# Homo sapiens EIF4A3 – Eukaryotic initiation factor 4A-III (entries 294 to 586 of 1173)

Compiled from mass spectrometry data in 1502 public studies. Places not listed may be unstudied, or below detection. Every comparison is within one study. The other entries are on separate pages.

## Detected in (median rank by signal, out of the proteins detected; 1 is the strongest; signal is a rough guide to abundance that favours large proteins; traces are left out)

HT-29 cells — no. 550 of 7100 (6 studies, 89 to 1900)
Ewing sarcoma xenograft tumors (Homo sapiens with Mus musculus) — no. 490 of 5600 (1 study)
A549-ACE2 cells (Homo sapiens with Severe acute respiratory syndrome-related coronavirus) — no. 490 of 5700 (1 study)
Panc-1 cells — no. 480 of 5300 (9 studies, middle half 380 to 720)
lymphoblastoid cells — no. 390 of 3600 (2 studies, 260 to 520)
RCC4 cells — no. 520 of 6300 (1 study)
NCI-H1975 cells — no. 490 of 5500 (2 studies, 470 to 500)
ML-2 cells — no. 500 of 5800 (1 study)
MM.1S cells — no. 490 of 5600 (8 studies, middle half 410 to 790)
AGS cells — no. 480 of 5300 (3 studies, 260 to 730)
C3A cells — no. 390 of 3400 (1 study)
iPSC-derived neurons — no. 540 of 6800 (6 studies, 150 to 900)
RMG-1 cells — no. 330 of 2500 (1 study)
143B cells — no. 450 of 4500 (1 study)
ChiPS4 cells — no. 410 of 3900 (1 study)
OVCAR-8 cells — no. 520 of 6000 (3 studies, 350 to 640)
A549 cells (Homo sapiens with Influenza A virus) — no. 620 of 8600 (3 studies, 340 to 680)
LP-1 cells — no. 600 of 8100 (1 study)
double-positive cells — no. 510 of 5800 (1 study)
LX-2 cells — no. 570 of 7300 (2 studies, 430 to 720)
thymus — no. 370 of 3100 (1 study)
induced regulatory T cells — no. 400 of 3500 (1 study)
ovarian clear cell carcinoma cells — no. 530 of 6100 (1 study)
embryoid bodies — no. 570 of 7200 (1 study)
H4 neuroglioma cells — no. 400 of 3500 (1 study)
low-density neutrophils — no. 380 of 3200 (1 study)
skeletal muscle organoids — no. 200 of 920 (1 study)
HFE cells — no. 280 of 1700 (1 study)
MDA-MB-231 cells — no. 440 of 4100 (40 studies, middle half 290 to 530)
ovarian tumor — no. 580 of 7300 (3 studies, 300 to 760)
prostate cancer cells — no. 460 of 4500 (4 studies, 310 to 890)
PC-3 cells — no. 520 of 5800 (10 studies, middle half 420 to 640)
iPSC-derived cardiomyocytes — no. 460 of 4600 (8 studies, middle half 340 to 740)
glioblastoma stem cells — no. 370 of 2900 (2 studies, 240 to 510)
PC-3 and PC-3M cells — no. 350 of 2600 (1 study)
KG-1a cells — no. 530 of 6000 (1 study)
NIH:OVCAR-3 cells — no. 480 of 4900 (1 study)
HBEC3-KT cells — no. 470 of 4600 (1 study)
enteroids — no. 550 of 6300 (1 study)
CHLA-266 cells — no. 360 of 2700 (1 study)
monocytes — no. 370 of 2900 (4 studies, 250 to 750)
intermediate monocytes — no. 450 of 4100 (1 study)
MO3.13 cells — no. 300 of 1800 (4 studies, 240 to 480)
HFFF2 cells (Homo sapiens with Human betaherpesvirus 5) — no. 580 of 6800 (1 study)
RPMI-8226 cells — no. 550 of 6200 (2 studies, 470 to 630)
OE33 cells — no. 470 of 4600 (2 studies, 190 to 760)
T47D cells — no. 460 of 4300 (8 studies, middle half 320 to 560)
HPNE cells — no. 490 of 4900 (1 study)
diffuse intrinsic pontine glioma cells — no. 360 of 2600 (1 study)
MM6 cells — no. 540 of 5900 (1 study)
HSC-6 cells — no. 400 of 3200 (1 study)
glioma stem cells — no. 590 of 7000 (3 studies, 390 to 890)
U251 cells — no. 520 of 5400 (3 studies, 320 to 920)
CaOV3 cells — no. 500 of 5000 (1 study)
SK-N-BE(2)-C cells — no. 490 of 4700 (1 study)
KM12 cells — no. 530 of 5500 (2 studies, 330 to 730)
umbilical cord blood — no. 330 of 2200 (1 study)
GAMG cells — no. 600 of 7000 (2 studies, 500 to 690)
DKFZ-BT40 cells — no. 540 of 5600 (1 study)
skin-derived mast cells — no. 460 of 4100 (1 study)
fibroblasts — no. 540 of 5700 (6 studies, 260 to 660)
naive B cells — no. 410 of 3300 (2 studies, 390 to 440)
SW1990 cells — no. 600 of 7000 (1 study)
pancreas — no. 430 of 3600 (6 studies, 300 to 810)
regulatory T cells — no. 400 of 3100 (1 study)
U937 cells — no. 530 of 5400 (6 studies, 130 to 830)
OPM-2 cells — no. 650 of 8100 (1 study)
AML cells — no. 550 of 5800 (4 studies, 370 to 750)
dermal microvascular endothelial cells — no. 600 of 6700 (2 studies, 580 to 610)
bladder cancer cell lines — no. 510 of 4900 (1 study)
H4 cells — no. 520 of 5100 (1 study)
brain microvascular endothelial cells — no. 510 of 4900 (5 studies, 440 to 1100)
NLF cells — no. 440 of 3600 (1 study)
pancreatic cancer cell lines — no. 440 of 3500 (1 study)
pancreatic cancer cells — no. 580 of 6300 (3 studies, 56 to 750)
patient-derived glioblastoma cells — no. 470 of 4100 (1 study)
A549 cells — no. 580 of 6200 (30 studies, middle half 400 to 770)
ACHN cells — no. 430 of 3400 (1 study)
OVCAR-3 cells — no. 640 of 7300 (3 studies, 200 to 710)
EOL-1 cells — no. 570 of 5900 (1 study)
SNU-C5 cells (Homo sapiens with Escherichia coli) — no. 710 of 9100 (1 study)
podocytes — no. 400 of 2900 (1 study)
SEM cells — no. 680 of 8100 (1 study)
RD cells (Homo sapiens with Enterovirus A71) — no. 390 of 2600 (1 study)
MEG-01 cells — no. 650 of 7300 (2 studies, 360 to 930)
MKN cells — no. 360 of 2200 (1 study)
endometrium — no. 480 of 4000 (1 study)
BT-20 cells — no. 590 of 6000 (2 studies, 370 to 820)
NT2-D1 cells — no. 530 of 4800 (1 study)
A549-hACE2 cells — no. 630 of 6700 (1 study)
A549-hACE2 cells (Homo sapiens with Severe acute respiratory syndrome coronavirus 2) — no. 630 of 6700 (1 study)
CD8+ T cells — no. 370 of 2400 (4 studies, 290 to 420)
craniopharyngioma — no. 460 of 3600 (1 study)
HBLAK cells — no. 380 of 2400 (1 study)
NCI-H1650 cells — no. 450 of 3300 (1 study)
PL-21 cells — no. 590 of 5700 (1 study)
N/TERT keratinocytes — no. 530 of 4700 (1 study)
retinal pigment epithelium — no. 660 of 7100 (1 study)
coronary artery endothelial cells — no. 430 of 3100 (3 studies, 380 to 1100)
conventional CD4+ T cells — no. 420 of 3000 (1 study)
CD3+ T cells — no. 430 of 3100 (1 study)
mesenchymal stem cells — no. 540 of 4800 (4 studies, 480 to 990)
fibroblasts (Homo sapiens with Murine respirovirus) — no. 670 of 7300 (1 study)
frontal lobe — no. 420 of 3000 (1 study)
peripheral blood mononuclear cells — no. 600 of 5900 (5 studies, 270 to 1200)
BT-474 cells — no. 600 of 5800 (4 studies, 270 to 820)
SNU-C5 cells — no. 700 of 8000 (1 study)
BEAS-2B cells — no. 400 of 2500 (3 studies, 220 to 540)
lung adenocarcinoma cells — no. 660 of 7100 (2 studies, 110 to 1200)
ME-1 cells — no. 600 of 5800 (1 study)
BE(2)-C cells — no. 580 of 5400 (2 studies, 400 to 770)
HT-1080 cells — no. 560 of 5000 (5 studies, 300 to 720)
HFFF-TERT fibroblasts (Homo sapiens with Human betaherpesvirus 5) — no. 660 of 7000 (2 studies, 560 to 770)
pericytes — no. 640 of 6500 (1 study)
KM12L4a cells — no. 600 of 5600 (1 study)
articular chondrocytes — no. 680 of 7200 (1 study)
bone marrow mesenchymal stem cells — no. 600 of 5500 (2 studies, 460 to 730)
SeAx cells — no. 480 of 3500 (1 study)
transplanted colon organoids — no. 550 of 4700 (1 study)
liver metastasis — no. 680 of 7000 (1 study)
HEK293T cells (Homo sapiens with Human immunodeficiency virus 2) — no. 240 of 890 (1 study)
internal thoracic artery endothelial cells — no. 450 of 3000 (1 study)
SET-2 cells — no. 630 of 5900 (1 study)
UT-7 cells — no. 620 of 5900 (1 study)
astrocytes (Homo sapiens with Human immunodeficiency virus 1 with Severe acute respiratory syndrome coronavirus 2) — no. 610 of 5600 (1 study)
iPSC-derived neuronal cells — no. 710 of 7600 (1 study)
pancreatic neuroendocrine neoplasm — no. 680 of 7000 (1 study)
UMRC-2 cells — no. 400 of 2400 (1 study)
trophoblast stem cells — no. 550 of 4400 (1 study)
colorectal cancer organoids — no. 560 of 4600 (4 studies, 260 to 960)
LNCaP cells — no. 590 of 5000 (8 studies, middle half 500 to 590)
anterior lens capsule — no. 620 of 5500 (1 study)
SCC-25 cells — no. 480 of 3300 (1 study)
intracellular in epithelial cells (Pseudomonas aeruginosa with Homo sapiens) — no. 540 of 4200 (1 study)
brainstem organoids — no. 460 of 3000 (1 study)
SCC61 cells — no. 480 of 3300 (1 study)
renal proximal tubular epithelial cells (Homo sapiens with BK polyomavirus) — no. 730 of 7500 (1 study)
C-28/I2 cells — no. 520 of 3800 (1 study)
maternal-fetal contact region — no. 290 of 1200 (1 study)
SD-1 cells — no. 640 of 5700 (1 study)
tonsil — no. 510 of 3600 (2 studies, 480 to 530)
pancreatic tumor epithelium — no. 480 of 3200 (1 study)
kidney tubular epithelial cells — no. 820 of 9200 (1 study)
placenta barrier model — no. 710 of 7000 (1 study)
skin dermal-epidermal junction — no. 260 of 920 (1 study)
jejunal enteroids — no. 700 of 6700 (1 study)
BJ-5ta cells — no. 690 of 6400 (1 study)
B-ALL cells — no. 370 of 1800 (1 study)
triple-negative breast cancer cells — no. 410 of 2300 (1 study)
H460 cells — no. 600 of 4800 (2 studies, 510 to 680)
92-1 cells — no. 470 of 2900 (1 study)
iPSC-derived cardioids — no. 580 of 4600 (1 study)
NCI-H838 cells — no. 480 of 3100 (1 study)
Caki-1 cells — no. 410 of 2200 (3 studies, 390 to 420)
breast tumor — no. 490 of 3200 (9 studies, middle half 380 to 600)
midbrain organoids — no. 580 of 4400 (2 studies, 460 to 690)
MOLM-13 cells — no. 610 of 4800 (4 studies, 360 to 650)
iPSC-derived skeletal muscle cells — no. 300 of 1200 (1 study)
SKM-1 cells — no. 680 of 6000 (1 study)
LNCaP AI cells — no. 720 of 6700 (1 study)
THP-1 macrophages — no. 600 of 4800 (9 studies, middle half 420 to 840)
renal proximal tubular epithelial cells — no. 760 of 7500 (1 study)
OE19 cells — no. 500 of 3200 (1 study)
luminal progenitor cells — no. 670 of 5800 (1 study)
cancer cell lines — no. 740 of 6900 (2 studies, 490 to 980)
BT12 cells — no. 430 of 2400 (1 study)
RS4;11 cells — no. 670 of 5800 (1 study)
NUGC cells — no. 420 of 2200 (1 study)
urothelial cells — no. 770 of 7500 (1 study)
ARPE-19 cells — no. 720 of 6600 (2 studies, 630 to 820)
osteoblasts — no. 750 of 7100 (1 study)
OMM2.5 cells — no. 520 of 3400 (1 study)
ECRF24 cells — no. 520 of 3300 (1 study)
urothelial cells (Homo sapiens with BK polyomavirus) — no. 780 of 7500 (1 study)
HK-2 cells (Homo sapiens with Severe acute respiratory syndrome coronavirus 2) — no. 590 of 4300 (1 study)
NBL-S cells — no. 570 of 3900 (1 study)
hESC-derived organoids — no. 770 of 7200 (1 study)
exocrine pancreas — no. 700 of 5800 (2 studies, 580 to 820)
SK-OV-3 cells — no. 600 of 4400 (4 studies, 330 to 2200)
tumor — no. 720 of 6200 (1 study)
lung tumor — no. 630 of 4700 (5 studies, 480 to 930)
epithelium overlying fibroblastic foci — no. 460 of 2500 (1 study)
amniotic fluid cells — no. 480 of 2700 (1 study)
umbilical vein endothelial cells — no. 590 of 4100 (6 studies, 370 to 820)
HEL92.1.7 cells — no. 710 of 5800 (1 study)
WM239A cells — no. 790 of 7200 (1 study)
infected red blood cells (Plasmodium falciparum with Homo sapiens) — no. 410 of 1900 (1 study)
limbal epithelial stem cells — no. 600 of 4100 (1 study)
HUVEC — no. 740 of 6300 (6 studies, 560 to 1200)
iPSC-derived astrocytes — no. 770 of 6800 (3 studies, 590 to 820)
cortical neurons — no. 440 of 2200 (1 study)
astrocytes (Homo sapiens with Severe acute respiratory syndrome coronavirus 2) — no. 700 of 5600 (1 study)
HFFF-TERT fibroblasts (Homo sapiens with Vaccinia virus) — no. 780 of 6900 (2 studies, 550 to 1000)
dentate gyrus — no. 660 of 4900 (1 study)
skin fibroblasts — no. 600 of 4100 (9 studies, middle half 530 to 1500)
pelvis — no. 700 of 5400 (1 study)
hepatic stellate cells — no. 760 of 6400 (1 study)
Purkinje cells — no. 550 of 3400 (1 study)
epidermis of skin equivalent — no. 580 of 3700 (1 study)
Ishikawa cells — no. 700 of 5400 (2 studies, 450 to 950)
Huh7 cells (Homo sapiens with Severe acute respiratory syndrome coronavirus 2) — no. 740 of 5900 (2 studies, 440 to 1000)
T24 cells — no. 640 of 4400 (4 studies, 270 to 740)
adrenal gland — no. 760 of 6300 (3 studies, 520 to 2700)
MCF7 and T47D cells — no. 830 of 7400 (1 study)
U-87 MG cells — no. 700 of 5200 (4 studies, 310 to 980)
thyroid gland — no. 610 of 4000 (3 studies, 530 to 1100)
RT-112 cells — no. 490 of 2600 (2 studies, 300 to 690)
brain endothelial cells — no. 900 of 8500 (1 study)
HFFF-TERT fibroblasts (Homo sapiens with human cytomegalovirus) — no. 740 of 5800 (1 study)
bone marrow stromal stem cells — no. 590 of 3700 (1 study)
HPAF-II cells — no. 510 of 2700 (3 studies, 480 to 870)
organotypic epidermis — no. 810 of 6700 (1 study)
BxPC-3 cells — no. 580 of 3300 (3 studies, 530 to 580)
KMS-34 cells — no. 680 of 4700 (1 study)
HFFF-TERT fibroblasts — no. 830 of 6900 (2 studies, 560 to 1100)
AsPC-1 cells — no. 640 of 4000 (3 studies, 480 to 1200)
cancer-associated fibroblasts — no. 820 of 6700 (2 studies, 480 to 1200)
intestinal epithelial cell monolayers — no. 750 of 5500 (1 study)
trophectoderm stem cells — no. 550 of 3000 (1 study)
VM-Cub-1 cells — no. 490 of 2400 (1 study)
intrahepatic cholangiocarcinoma cell lines — no. 520 of 2700 (1 study)
Caki-2 cells — no. 460 of 2100 (2 studies, 420 to 510)
iPSC-derived myoblasts — no. 760 of 5700 (1 study)
MSTO-211H spheroids — no. 190 of 360 (1 study)
RPTEC/TERT1 cells — no. 590 of 3300 (2 studies, 510 to 660)
cholangiocytes — no. 890 of 7500 (1 study)
cardiac organoids — no. 740 of 5200 (2 studies, 690 to 800)
glioblastoma cells — no. 730 of 5000 (6 studies, 260 to 2200)
cardiac endothelial cells — no. 950 of 8400 (1 study)
hTERT RPE-1 cells — no. 870 of 7100 (3 studies, 190 to 980)
gastric tumor tissue immune cells — no. 420 of 1600 (1 study)
KURAMOCHI cells — no. 740 of 5100 (1 study)
JSQ-3 cells — no. 600 of 3300 (1 study)
adipose tissue mast cells — no. 580 of 3000 (1 study)
low-grade serous ovarian carcinoma cell lines — no. 780 of 5500 (1 study)
RPE1 cells — no. 580 of 3000 (5 studies, 310 to 960)
MUTZ-3 cells — no. 690 of 4200 (1 study)
epidermis — no. 530 of 2400 (2 studies, 430 to 630)
kidney endothelial cells — no. 980 of 8500 (1 study)
jejunal enterocytes — no. 840 of 6200 (1 study)
pluripotent stem cell-derived neurons — no. 680 of 4100 (1 study)
HEK293T cells (Homo sapiens with Human immunodeficiency virus 1) — no. 320 of 880 (1 study)
colon — no. 710 of 4300 (9 studies, middle half 500 to 1100)
HEL cells — no. 800 of 5500 (1 study)
adipose-derived stem cells — no. 600 of 3100 (1 study)
tumor-associated macrophages — no. 740 of 4700 (2 studies, 610 to 860)
lung endothelial cells — no. 1000 of 8500 (1 study)
NCM460 cells — no. 400 of 1300 (1 study)
DAOY cells — no. 830 of 5900 (2 studies, 600 to 1100)
follicular fluid — no. 340 of 980 (1 study)
esophagus — no. 570 of 2800 (6 studies, 460 to 1100)
H1944 cells — no. 560 of 2700 (1 study)
Panc 10.05 cells — no. 800 of 5500 (1 study)
prostate tumor xenograft — no. 420 of 1500 (1 study)
astrocytes — no. 690 of 4000 (3 studies, 420 to 930)
retina — no. 700 of 4100 (2 studies, 460 to 940)
telencephalic organoids — no. 840 of 5900 (1 study)
pancreatic ductal adenocarcinoma cells — no. 420 of 1400 (1 study)
blastocyst — no. 830 of 5800 (1 study)
SiHa cells (Homo sapiens with Human papillomavirus type 16) — no. 690 of 3900 (1 study)
seminal vesicle — no. 470 of 1800 (1 study)
skin mast cells — no. 600 of 2900 (1 study)
kidney organoids — no. 690 of 3800 (2 studies, 630 to 740)
HLE-B3 cells — no. 750 of 4600 (1 study)
myospheres — no. 550 of 2500 (1 study)
HFFF2 cells — no. 920 of 6700 (1 study)
MRC-5 cells — no. 670 of 3500 (3 studies, 360 to 1400)
skin organoid epidermis — no. 940 of 7100 (1 study)
colon organoids — no. 650 of 3300 (3 studies, 490 to 1500)
pericytes (Homo sapiens with Human immunodeficiency virus 1 with Severe acute respiratory syndrome coronavirus 2) — no. 910 of 6500 (1 study)
ovarian carcinoma — no. 750 of 4400 (1 study)
pancreatic islets — no. 770 of 4700 (3 studies, 750 to 1300)
hCMEC/D3 cells — no. 840 of 5500 (2 studies, 790 to 890)
occipital cortex — no. 700 of 3800 (1 study)
NB1 cells — no. 1000 of 8300 (2 studies, 610 to 1500)
MCF7-TR cells — no. 640 of 3100 (1 study)
parietal cortex — no. 700 of 3700 (1 study)
cardiac microtissue — no. 660 of 3300 (1 study)
A-498 cells — no. 840 of 5300 (2 studies, 600 to 1100)
HaCaT cells — no. 660 of 3200 (8 studies, middle half 390 to 730)
HGEK-16 gingival keratinocytes (Homo sapiens with Aggregatibacter actinomycetemcomitans) — no. 670 of 3300 (1 study)
liver endothelial cells — no. 1100 of 8400 (1 study)
mammary epithelial and breast cancer cell lines — no. 760 of 4300 (1 study)
choroid plexus organoids — no. 930 of 6300 (1 study)
iPSC-derived midbrain dopaminergic neurons — no. 970 of 6800 (2 studies, 620 to 1300)
Capan-2 cells — no. 580 of 2400 (3 studies, 500 to 730)
jejunal mucosa — no. 950 of 6400 (1 study)
PANC-1 and stellate cell co-culture — no. 560 of 2200 (1 study)
H1688 cells — no. 550 of 2200 (1 study)
keratinocytes — no. 760 of 4100 (6 studies, 200 to 1000)
vertebra — no. 900 of 5700 (1 study)
synovial membrane — no. 1000 of 7000 (1 study)
cerebellum — no. 730 of 3700 (5 studies, 610 to 1200)